**Chymopasin (Ctrl), Mus musculus**

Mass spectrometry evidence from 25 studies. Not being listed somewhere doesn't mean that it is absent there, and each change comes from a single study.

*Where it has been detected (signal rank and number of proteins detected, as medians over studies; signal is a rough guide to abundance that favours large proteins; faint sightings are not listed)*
pancreas	rank 78 of 1800 (4 studies, 22 to 94)
pancreatic islets	rank 590 of 5700 (4 studies, 520 to 1500)
feces (microbial community with Mus musculus)	rank 250 of 720 (2 studies, 220 to 280)
stomach	rank 1100 of 8000 (2 studies, 660 to 1600)
blood plasma	rank 520 of 1000 (2 studies, 420 to 620)
intestine	rank 1300 of 6000 (4 studies, 190 to 2500)
primary myoblasts	rank 3200 of 6000 (1 study)
liver	rank 3300 of 6100 (4 studies, 1400 to 4100)
brain	rank 7100 of 11000 (1 study)

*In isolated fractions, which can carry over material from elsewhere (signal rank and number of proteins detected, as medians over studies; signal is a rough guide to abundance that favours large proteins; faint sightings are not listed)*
pancreas, soluble fraction	rank 340 of 4000 (1 study)
small intestine, extracellular vesicles	rank 260 of 900 (1 study)

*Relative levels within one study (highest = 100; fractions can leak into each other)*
liver 100, brain 20, kidney 12

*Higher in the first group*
blood plasma of haptoglobin-knockout mice; 5 days after Trypanosoma brucei brucei infection vs before infection, in haptoglobin-knockout mice: 15× (n=4)
blood plasma of C57BL/6 (Black) mice; 12 days after Trypanosoma brucei brucei infection vs before infection, in control Black mice: 2.4× (n=3)
blood plasma of haptoglobin-knockout mice; 12 days after Trypanosoma brucei brucei infection vs before infection, in haptoglobin-knockout mice: 21× (n=3)
cerebrospinal fluid of 3-month-old C57BL/6J mice; pexidartinib (PLX3397) microglia depletion vs untreated control: 2.7× (n=9)

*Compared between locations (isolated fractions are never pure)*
Mus musculus nuclear extract; kidney vs liver, ZT10: quantified only in Liver ZT10 (n=3)
Mus musculus; liver vs brain: 4.9× higher (n=2)